Title: Protein content of mock-infected mouse lung, 1 day after intranasal PBS [1-380 of 761]

Adult C57BL/6J mice were given phosphate-buffered saline into the nose as a mock inoculation, and the right inferior lung lobe was taken one day later. Proteins were identified by label-free LC-MS/MS, and each one's share of spectra approximates its relative abundance. These animals serve as uninfected controls for influenza infection experiments.

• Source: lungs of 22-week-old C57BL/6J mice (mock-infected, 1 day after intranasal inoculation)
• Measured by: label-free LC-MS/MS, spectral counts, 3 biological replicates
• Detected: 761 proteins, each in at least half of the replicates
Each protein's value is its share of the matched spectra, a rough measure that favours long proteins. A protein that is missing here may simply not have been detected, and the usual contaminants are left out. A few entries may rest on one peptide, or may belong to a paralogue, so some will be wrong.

symbol	protein	amount (%)	found in
Hbb-b1	Hemoglobin subunit beta-1	5.3	3/3
Hba	Hemoglobin subunit alpha	4.1	3/3
Actb/Actg1	Actin, cytoplasmic 1	1.4	3/3
Sptan1	Spectrin alpha chain, non-erythrocytic 1	1.2	3/3
Msn	Moesin	1.2	3/3
Alb	Albumin	1.2	3/3
Cbr2	Carbonyl reductase [NADPH] 2	1.1	3/3
Flna	Filamin-A	1	3/3
Aldh1a1	Aldehyde dehydrogenase 1A1	0.96	3/3
Vim	Vimentin	0.92	3/3
Tf	Serotransferrin	0.9	3/3
Myh9	Myosin-9	0.88	3/3
Hspa8	Heat shock cognate 71 kDa protein	0.79	3/3
Vcl	Vinculin	0.79	3/3
Selenbp1	Methanethiol oxidase	0.75	3/3
Tkt	Transketolase	0.71	3/3
Sptbn1	Spectrin beta chain, non-erythrocytic 1	0.71	3/3
Anxa5	Annexin A5	0.7	3/3
Prdx6	Peroxiredoxin-6	0.69	3/3
Gstm1	Glutathione S-transferase Mu 1	0.65	3/3
Fasn	Fatty acid synthase	0.61	3/3
Serpina1a	Alpha-1-antitrypsin 1-1	0.59	3/3
Ca2	Carbonic anhydrase 2	0.59	3/3
Dpysl2	Dihydropyrimidinase-related protein 2	0.58	3/3
Atp5f1b	ATP synthase F(1) complex catalytic subunit beta, mitochondrial	0.58	3/3
Cat	Catalase	0.56	3/3
Tln1	Talin-1	0.56	3/3
Aldh2	Aldehyde dehydrogenase, mitochondrial	0.55	3/3
Apoa1	Apolipoprotein A-I	0.54	3/3
Actn4	Alpha-actinin-4	0.53	3/3
Serpina1d	Alpha-1-antitrypsin 1-4	0.53	3/3
Pkm	Pyruvate kinase PKM	0.5	3/3
Tubb5	Tubulin beta-5 chain	0.49	3/3
Gsn	Gelsolin	0.49	3/3
C3	Complement C3	0.49	3/3
Tuba1a	Tubulin alpha-1A chain	0.48	3/3
Ywhaz	14-3-3 protein zeta/delta	0.48	3/3
Inmt	Indolethylamine N-methyltransferase	0.47	3/3
Tagln2	Transgelin-2	0.46	3/3
Lmna	Prelamin-A/C	0.46	3/3
Pdia3	Protein disulfide-isomerase A3	0.46	3/3
Vcp	Transitional endoplasmic reticulum ATPase	0.45	3/3
Aldoa	Fructose-bisphosphate aldolase A	0.44	3/3
Gapdh	Glyceraldehyde-3-phosphate dehydrogenase	0.42	3/3
Myh6	Myosin-6	0.37	3/3
Calr	Calreticulin	0.36	3/3
Eno1	Alpha-enolase	0.36	3/3
Atp5f1a	ATP synthase F(1) complex subunit alpha, mitochondrial	0.36	3/3
Cltc	Clathrin heavy chain 1	0.36	3/3
Hnrnpa2b1	Heterogeneous nuclear ribonucleoproteins A2/B1	0.36	3/3
Ces1c	Carboxylesterase 1C	0.35	3/3
Anxa6	Annexin A6	0.35	3/3
Tpm1	Tropomyosin alpha-1 chain	0.34	3/3
Acaa2	3-ketoacyl-CoA thiolase, mitochondrial	0.33	3/3
Hmgb1	High mobility group protein B1	0.32	3/3
Ca1	Carbonic anhydrase 1	0.32	3/3
Eef1a1	Elongation factor 1-alpha 1	0.31	3/3
Spta1	Spectrin alpha chain, erythrocytic 1	0.31	3/3
Hsp90b1	Endoplasmin	0.31	3/3
Actc1	Actin, alpha cardiac muscle 1	0.3	2/3
Eef2	Elongation factor 2	0.3	3/3
Pgk1	Phosphoglycerate kinase 1	0.29	3/3
Anxa3	Annexin A3	0.28	3/3
Myh14	Myosin-14	0.28	3/3
P4hb	Protein disulfide-isomerase	0.28	3/3
Ldha	L-lactate dehydrogenase A chain	0.28	3/3
Hspd1	60 kDa heat shock protein, mitochondrial	0.28	3/3
Idh2	Isocitrate dehydrogenase [NADP], mitochondrial	0.28	3/3
Hpx	Hemopexin	0.27	3/3
Hsp90ab1	Heat shock protein HSP 90-beta	0.27	3/3
Hnrnpa3	Heterogeneous nuclear ribonucleoprotein A3	0.27	3/3
Actn1	Alpha-actinin-1	0.27	3/3
Gpi	Glucose-6-phosphate isomerase	0.26	3/3
Serpina3k	Serine protease inhibitor A3K	0.26	3/3
Csrp1	Cysteine and glycine-rich protein 1	0.26	3/3
Fhl1	Four and a half LIM domains protein 1	0.25	3/3
Fmo2	Dimethylaniline monooxygenase [N-oxide-forming] 2	0.25	3/3
Idh1	Isocitrate dehydrogenase [NADP] cytoplasmic	0.25	3/3
Serpinc1	Antithrombin-III	0.25	3/3
Blvrb	Flavin reductase (NADPH)	0.25	3/3
Ppia	Peptidyl-prolyl cis-trans isomerase A	0.24	3/3
Gdi2	Rab GDP dissociation inhibitor beta	0.24	3/3
Aco2	Aconitate hydratase, mitochondrial	0.24	3/3
Anxa2	Annexin A2	0.24	3/3
Lmnb1	Lamin-B1	0.24	3/3
Cp	Ceruloplasmin	0.23	3/3
Mug1	Murinoglobulin-1	0.23	3/3
Anxa1	Annexin A1	0.23	3/3
Cap1	Adenylyl cyclase-associated protein 1	0.23	3/3
Oat	Ornithine aminotransferase, mitochondrial	0.23	3/3
Etfa	Electron transfer flavoprotein subunit alpha, mitochondrial	0.22	3/3
Ttr	Transthyretin	0.22	3/3
Clic5	Chloride intracellular channel protein 5	0.22	3/3
Cyp2f2	Cytochrome P450 2F2	0.22	3/3
Krt19	Keratin, type I cytoskeletal 19	0.22	3/3
Got2	Aspartate aminotransferase, mitochondrial	0.22	3/3
Nme2	Nucleoside diphosphate kinase B	0.21	3/3
Tpi1	Triosephosphate isomerase	0.21	3/3
Pc	Pyruvate carboxylase, mitochondrial	0.21	3/3
Cfl1	Cofilin-1	0.21	3/3
Des	Desmin	0.21	3/3
Por	NADPH--cytochrome P450 reductase	0.21	3/3
Mdh2	Malate dehydrogenase, mitochondrial	0.21	3/3
Ogdh	2-oxoglutarate dehydrogenase complex component E1	0.2	3/3
Gsta3	Glutathione S-transferase A3	0.2	3/3
Prdx2	Peroxiredoxin-2	0.2	3/3
Gstm2	Glutathione S-transferase Mu 2	0.2	3/3
Bpgm	Bisphosphoglycerate mutase	0.2	3/3
Fh	Fumarate hydratase, mitochondrial	0.19	3/3
Mb	Myoglobin	0.19	3/3
Gpx1	Glutathione peroxidase 1	0.19	3/3
H2bc3/H2bc4/H2bc7/…	Histone H2B type 1-B	0.19	3/3
Hnrnpk	Heterogeneous nuclear ribonucleoprotein K	0.19	3/3
Gstp1	Glutathione S-transferase P 1	0.19	3/3
Apoa4	Apolipoprotein A-IV	0.19	3/3
Hspb1	Heat shock protein beta-1	0.19	3/3
Sod2	Superoxide dismutase [Mn], mitochondrial	0.19	3/3
Serpinb6	Serpin B6	0.18	3/3
Uba1	Ubiquitin-like modifier-activating enzyme 1	0.18	3/3
Hnrnpa1	Heterogeneous nuclear ribonucleoprotein A1	0.18	3/3
Ywhae	14-3-3 protein epsilon	0.18	3/3
Lcp1	Plastin-2	0.18	3/3
Ehd2	EH domain-containing protein 2	0.18	3/3
Acta2	Actin, aortic smooth muscle	0.18	3/3
Myh11	Myosin-11	0.18	3/3
Tagln	Transgelin	0.18	3/3
Ywhaq	14-3-3 protein theta	0.18	3/3
Xdh	Xanthine dehydrogenase/oxidase	0.18	3/3
Zyx	Zyxin	0.18	3/3
Myl12b	Myosin regulatory light chain 12B	0.18	3/3
Ace	Angiotensin-converting enzyme	0.17	3/3
Wdr1	WD repeat-containing protein 1	0.17	3/3
Myo1c	Unconventional myosin-Ic	0.17	3/3
Pnp	Purine nucleoside phosphorylase	0.17	3/3
Ager	Advanced glycosylation end product-specific receptor	0.17	3/3
Prdx1	Peroxiredoxin-1	0.17	3/3
Ncl	Nucleolin	0.17	3/3
Ldhb	L-lactate dehydrogenase B chain	0.17	3/3
Acat1	Acetyl-CoA acetyltransferase, mitochondrial	0.17	3/3
Hnrnpd	Heterogeneous nuclear ribonucleoprotein D0	0.16	3/3
Ezr	Ezrin	0.16	3/3
Hnrnpu	Heterogeneous nuclear ribonucleoprotein U	0.16	3/3
Flnb	Filamin-B	0.16	3/3
Gsto1	Glutathione S-transferase omega-1	0.16	3/3
Samhd1	Deoxynucleoside triphosphate triphosphohydrolase SAMHD1	0.16	3/3
Pfn1	Profilin-1	0.16	3/3
Pabpc1	Polyadenylate-binding protein 1	0.16	3/3
Akr1a1	Aldo-keto reductase family 1 member A1	0.16	3/3
Hnrnpab	Heterogeneous nuclear ribonucleoprotein A/B	0.16	3/3
Krt8	Keratin, type II cytoskeletal 8	0.16	3/3
Cyb5r3	NADH-cytochrome b5 reductase 3	0.16	3/3
Pebp1	Phosphatidylethanolamine-binding protein 1	0.16	3/3
Fgg	Fibrinogen gamma chain	0.16	3/3
Acadl	Long-chain specific acyl-CoA dehydrogenase, mitochondrial	0.15	3/3
Krt7	Keratin, type II cytoskeletal 7	0.15	3/3
Lta4h	Leukotriene A-4 hydrolase	0.15	3/3
Mdh1	Malate dehydrogenase, cytoplasmic	0.15	3/3
Pakap	PALM2-AKAP2 fusion protein	0.15	3/3
Postn	Periostin	0.15	3/3
Ganab	Neutral alpha-glucosidase AB	0.15	3/3
Slc4a1	Band 3 anion transport protein	0.15	3/3
Rpl4	Large ribosomal subunit protein uL4	0.15	3/3
Tpm2	Tropomyosin beta chain	0.15	3/3
Map4	Microtubule-associated protein 4	0.15	3/3
Arf1/Arf3/Arf5	ADP-ribosylation factor 1	0.14	3/3
Snca	Alpha-synuclein	0.14	3/3
Serpina1b	Alpha-1-antitrypsin 1-2	0.14	3/3
Rap1a/Rap1b	Ras-related protein Rap-1A	0.14	3/3
Cav1	Caveolin-1	0.14	3/3
Pls3	Plastin-3	0.14	3/3
Ywhab	14-3-3 protein beta/alpha	0.14	3/3
Prdx5	Peroxiredoxin-5, mitochondrial	0.14	3/3
Rdx	Radixin	0.14	3/3
Tjp1	Tight junction protein 1	0.14	3/3
H4c1	Histone H4	0.14	3/3
Pgd	6-phosphogluconate dehydrogenase, decarboxylating	0.14	3/3
Arhgdia	Rho GDP-dissociation inhibitor 1	0.14	3/3
Hsp90aa1	Heat shock protein HSP 90-alpha	0.14	3/3
Hsd17b10	3-hydroxyacyl-CoA dehydrogenase type-2	0.14	3/3
Dld	Dihydrolipoyl dehydrogenase, mitochondrial	0.13	3/3
Kng1	Kininogen-1	0.13	3/3
Igkc	Immunoglobulin kappa constant	0.13	3/3
Hadh	Hydroxyacyl-coenzyme A dehydrogenase, mitochondrial	0.13	3/3
Pccb	Propionyl-CoA carboxylase beta chain, mitochondrial	0.13	3/3
Cnn1	Calponin-1	0.13	3/3
Rpsa	Small ribosomal subunit protein uS2	0.13	3/3
Septin7	Septin-7	0.13	3/3
Ca3	Carbonic anhydrase 3	0.13	3/3
H1-4	Histone H1.4	0.13	3/3
Ivd	Isovaleryl-CoA dehydrogenase, mitochondrial	0.13	3/3
Pgam1	Phosphoglycerate mutase 1	0.13	3/3
Rpl15	Large ribosomal subunit protein eL15	0.13	3/3
Eef1d	Elongation factor 1-delta	0.13	3/3
Nebl	LIM zinc-binding domain-containing Nebulette	0.13	3/3
Lasp1	LIM and SH3 domain protein 1	0.12	3/3
Ighm	Immunoglobulin heavy constant mu	0.12	3/3
Scgb1a1	Uteroglobin	0.12	3/3
Sftpa1	Pulmonary surfactant-associated protein A	0.12	3/3
Tpm4	Tropomyosin alpha-4 chain	0.12	3/3
Iqgap1	Ras GTPase-activating-like protein IQGAP1	0.12	3/3
Coro1a	Coronin-1A	0.12	3/3
Echs1	Enoyl-CoA hydratase, mitochondrial	0.12	3/3
Tppp3	Tubulin polymerization-promoting protein family member 3	0.12	3/3
Dstn	Destrin	0.12	3/3
Rbm3	RNA-binding protein 3	0.11	3/3
Stip1	Stress-induced-phosphoprotein 1	0.11	3/3
Rpl8	Large ribosomal subunit protein uL2	0.11	3/3
Hspa4	Heat shock 70 kDa protein 4	0.11	3/3
Ehd4	EH domain-containing protein 4	0.11	3/3
Ahsg	Alpha-2-HS-glycoprotein	0.11	3/3
Park7	Parkinson disease protein 7 homolog	0.11	3/3
Ran	GTP-binding nuclear protein Ran	0.11	3/3
Eci1	Enoyl-CoA delta isomerase 1, mitochondrial	0.11	3/3
Myh10	Myosin-10	0.11	3/3
Gdi1	Rab GDP dissociation inhibitor alpha	0.11	3/3
Lum	Lumican	0.11	3/3
Tpm3	Tropomyosin alpha-3 chain	0.11	3/3
Eif5a	Eukaryotic translation initiation factor 5A-1	0.11	3/3
Rpl7a	Large ribosomal subunit protein eL8	0.11	3/3
Crip2	Cysteine-rich protein 2	0.11	3/3
Rpl7	Large ribosomal subunit protein uL30	0.1	3/3
Taldo1	Transaldolase	0.1	3/3
Oxct1	Succinyl-CoA:3-ketoacid coenzyme A transferase 1, mitochondrial	0.1	3/3
Ywhag	14-3-3 protein gamma	0.1	3/3
Actr2	Actin-related protein 2	0.1	3/3
Wars1	Tryptophan--tRNA ligase, cytoplasmic	0.1	2/3
Prx	Periaxin	0.1	3/3
Rpl18	Large ribosomal subunit protein eL18	0.1	3/3
Nherf2	Na(+)/H(+) exchange regulatory cofactor NHE-RF2	0.1	3/3
Acly	ATP-citrate synthase	0.1	3/3
Ank1	Ankyrin-1	0.099	3/3
Ckb	Creatine kinase B-type	0.098	3/3
Hadha	Trifunctional enzyme subunit alpha, mitochondrial	0.098	3/3
Tubb4a	Tubulin beta-4A chain	0.097	3/3
Rpl13	Large ribosomal subunit protein eL13	0.097	3/3
Psme2	Proteasome activator complex subunit 2	0.096	3/3
Tubb4b	Tubulin beta-4B chain	0.095	2/3
P03987	Ig gamma-3 chain C region	0.095	3/3
Sorbs3	Vinexin	0.095	3/3
Atic	Bifunctional purine biosynthesis protein ATIC	0.094	3/3
Glud1	Glutamate dehydrogenase 1, mitochondrial	0.093	3/3
Usp5	Ubiquitin carboxyl-terminal hydrolase 5	0.093	3/3
Ptbp1	Polypyrimidine tract-binding protein 1	0.092	3/3
Cnn2	Calponin-2	0.091	3/3
Ppib	Peptidyl-prolyl cis-trans isomerase B	0.091	3/3
Cd36	Platelet glycoprotein 4	0.091	3/3
S100a9	Protein S100-A9	0.091	3/3
Myl7	Myosin regulatory light chain 2, atrial isoform	0.091	3/3
Hnrnpc	Heterogeneous nuclear ribonucleoproteins C1/C2	0.09	3/3
Septin11	Septin-11	0.09	3/3
Fmo1	Flavin-containing monooxygenase 1	0.089	3/3
Serpina6	Corticosteroid-binding globulin	0.089	3/3
Slc25a5	ADP/ATP translocase 2	0.089	2/3
Npm1	Nucleophosmin	0.089	3/3
Adh1	Alcohol dehydrogenase 1	0.089	3/3
Ppp2r1a	Serine/threonine-protein phosphatase 2A 65 kDa regulatory subunit A alpha isoform	0.088	3/3
Cct2	T-complex protein 1 subunit beta	0.088	3/3
Vdac1	Non-selective voltage-gated ion channel VDAC1	0.088	3/3
Atp6v1b2	V-type proton ATPase subunit B, brain isoform	0.088	3/3
Anxa4	Annexin A4	0.088	3/3
Plec	Plectin	0.087	3/3
Tpt1	Translationally-controlled tumor protein	0.087	3/3
Ppl	Periplakin	0.086	3/3
Myl6	Myosin light polypeptide 6	0.085	3/3
Septin2	Septin-2	0.085	3/3
Esd	S-formylglutathione hydrolase	0.084	3/3
Dbnl	Drebrin-like protein	0.084	3/3
Rps17	Small ribosomal subunit protein eS17	0.084	3/3
Itih2	Inter-alpha-trypsin inhibitor heavy chain H2	0.082	3/3
Rsu1	Ras suppressor protein 1	0.082	3/3
Ahcy	Adenosylhomocysteinase	0.082	3/3
Eif4b	Eukaryotic translation initiation factor 4B	0.081	3/3
Cs	Citrate synthase, mitochondrial	0.081	3/3
Fus	RNA-binding protein FUS	0.081	3/3
Atp6v1a	V-type proton ATPase catalytic subunit A	0.081	3/3
Actr1a	Alpha-centractin	0.081	2/3
Pygb	Glycogen phosphorylase, brain form	0.08	3/3
Naxe	NAD(P)H-hydrate epimerase	0.08	3/3
Cotl1	Coactosin-like protein	0.079	3/3
Lpp	Lipoma-preferred partner homolog	0.079	3/3
Hnrnph1	Heterogeneous nuclear ribonucleoprotein H	0.079	3/3
Ehd1	EH domain-containing protein 1	0.079	3/3
Nap1l4	Nucleosome assembly protein 1-like 4	0.079	3/3
Itih4	Inter alpha-trypsin inhibitor, heavy chain 4	0.078	2/3
Hnrnpf	Heterogeneous nuclear ribonucleoprotein F	0.078	3/3
Clic1	Chloride intracellular channel protein 1	0.078	3/3
Rpl6	Large ribosomal subunit protein eL6	0.078	3/3
Fabp5	Fatty acid-binding protein 5	0.077	3/3
Fkbp1a	Peptidyl-prolyl cis-trans isomerase FKBP1A	0.077	3/3
Clic3	Chloride intracellular channel protein 3	0.076	3/3
Ctsd	Cathepsin D	0.076	3/3
Psme1	Proteasome activator complex subunit 1	0.076	3/3
Nsfl1c	NSFL1 cofactor p47	0.075	3/3
Ssb	Lupus La protein homolog	0.074	3/3
Psma5	Proteasome subunit alpha type-5	0.074	3/3
Psma7	Proteasome subunit alpha type-7	0.074	3/3
Akr1b1	Aldo-keto reductase family 1 member B1	0.073	3/3
Pdxk	Pyridoxal kinase	0.073	3/3
Nap1l1	Nucleosome assembly protein 1-like 1	0.073	3/3
Rab1b	Ras-related protein Rab-1B	0.073	3/3
Idh3a	Isocitrate dehydrogenase [NAD] subunit alpha, mitochondrial	0.073	3/3
Suclg1	Succinate--CoA ligase [ADP/GDP-forming] subunit alpha, mitochondrial	0.073	3/3
Fermt2	Fermitin family homolog 2	0.072	3/3
Rbmx/Rbmxl1	RNA-binding motif protein, X chromosome	0.072	3/3
Cyp4b1	Cytochrome P450 4B1	0.071	3/3
Sod3	Extracellular superoxide dismutase [Cu-Zn]	0.071	3/3
Sptb	Spectrin beta chain, erythrocytic	0.071	3/3
Rab1a	Ras-related protein Rab-1A	0.071	3/3
Psmb1	Proteasome subunit beta type-1	0.07	3/3
Serpina1c	Alpha-1-antitrypsin 1-3	0.07	3/3
Rnh1	Ribonuclease inhibitor	0.07	3/3
Arpc2	Actin-related protein 2/3 complex subunit 2	0.069	3/3
Coro1c	Coronin-1C	0.069	3/3
Ddt	D-dopachrome decarboxylase	0.068	2/3
Cndp2	Cytosolic non-specific dipeptidase	0.067	3/3
Rps19	Small ribosomal subunit protein eS19	0.067	3/3
Anp32a	Acidic leucine-rich nuclear phosphoprotein 32 family member A	0.067	3/3
Clic4	Chloride intracellular channel protein 4	0.067	3/3
Set	Protein SET	0.067	3/3
Psma1	Proteasome subunit alpha type-1	0.067	3/3
Asah1	Acid ceramidase	0.067	3/3
Sf1	Splicing factor 1	0.066	3/3
Rhoa	Transforming protein RhoA	0.066	3/3
Plg	Plasminogen	0.066	3/3
Sftpb	Pulmonary surfactant-associated protein B	0.066	2/3
Hint1	Adenosine 5'-monophosphoramidase HINT1	0.066	3/3
Tjp2	Tight junction protein 2	0.066	3/3
Nme1	Nucleoside diphosphate kinase A	0.066	3/3
Parva	Alpha-parvin	0.065	3/3
Psma2	Proteasome subunit alpha type-2	0.065	3/3
Hp	Haptoglobin	0.064	3/3
Tst	Thiosulfate sulfurtransferase	0.064	3/3
Vat1	Synaptic vesicle membrane protein VAT-1 homolog	0.064	3/3
S100a6	Protein S100-A6	0.064	3/3
Rac1	Ras-related C3 botulinum toxin substrate 1	0.063	3/3
Lamp2	Lysosome-associated membrane glycoprotein 2	0.063	3/3
Gprc5a	Retinoic acid-induced protein 3	0.063	3/3
Cttn	Src substrate cortactin	0.063	3/3
Rps27a	Ubiquitin-ribosomal protein eS31 fusion protein	0.063	3/3
Pxn	Paxillin	0.062	3/3
Rab5c	Ras-related protein Rab-5C	0.062	3/3
Hspe1	10 kDa heat shock protein, mitochondrial	0.062	3/3
Itgb1	Integrin beta-1	0.062	3/3
Dnpep	Aspartyl aminopeptidase	0.061	2/3
Rps15	Small ribosomal subunit protein uS19	0.061	3/3
Actr3	Actin-related protein 3	0.061	2/3
Dpep1	Dipeptidase 1	0.06	3/3
Txn	Thioredoxin	0.06	3/3
Cstb	Cystatin-B	0.06	3/3
Hnrnpm	Heterogeneous nuclear ribonucleoprotein M	0.06	3/3
Lmnb2	Lamin-B2	0.059	3/3
Rab7a	Ras-related protein Rab-7a	0.059	3/3
Hist1h2af/H2ac12/H2ac15/…	Histone H2A type 1-F	0.059	3/3
Rpl3	Large ribosomal subunit protein uL3	0.059	3/3
Pgm1	Phosphoglucomutase-1	0.059	2/3
H1-2/H1-3	Histone H1.2	0.059	2/3
Canx	Calnexin	0.058	3/3
Isg15	Ubiquitin-like protein ISG15	0.058	3/3
Dbi	Acyl-CoA-binding protein	0.058	3/3
Pdlim1	PDZ and LIM domain protein 1	0.058	3/3
Uggt1	UDP-glucose:glycoprotein glucosyltransferase 1	0.057	3/3
Tardbp	TAR DNA-binding protein 43	0.057	3/3
Cfh	Complement factor H	0.057	3/3
Inhca	Inhibitor of carbonic anhydrase	0.057	3/3
Mthfd1	C-1-tetrahydrofolate synthase, cytoplasmic	0.057	3/3
Atp5f1d	ATP synthase F(1) complex subunit delta, mitochondrial	0.056	3/3
Srsf2	Serine/arginine-rich splicing factor 2	0.056	3/3
Mfap4	Microfibril-associated glycoprotein 4	0.056	3/3
Serpina3m	Serine protease inhibitor A3M	0.056	3/3
Rpl26	Large ribosomal subunit protein uL24	0.056	3/3
Pdia4	Protein disulfide-isomerase A4	0.056	3/3
Itih3	Inter-alpha-trypsin inhibitor heavy chain H3	0.056	3/3
Ube2l3	Ubiquitin-conjugating enzyme E2 L3	0.056	3/3
Ppp2ca/Ppp2cb	Serine/threonine-protein phosphatase 2A catalytic subunit alpha isoform	0.056	3/3
Gda	Guanine deaminase	0.056	3/3
Psmb2	Proteasome subunit beta type-2	0.055	3/3
Gnai2	Guanine nucleotide-binding protein G(i) subunit alpha-2	0.054	3/3
Gsta4	Glutathione S-transferase A4	0.054	3/3
Krt18	Keratin, type I cytoskeletal 18	0.053	2/3
Ighg1	Ig gamma-1 chain C region, membrane-bound form	0.053	3/3

Haemoglobin chains lead the list, as expected for a highly vascular organ that was not perfused. Club-cell and airway detoxifying enzymes such as carbonyl reductase 2, aldehyde dehydrogenase 1A1, methanethiol oxidase and indolethylamine N-methyltransferase rank high, alongside plasma proteins like albumin and serotransferrin. Cardiac myosin-6 most likely comes from the cardiomyocyte sleeves that surround the mouse pulmonary veins.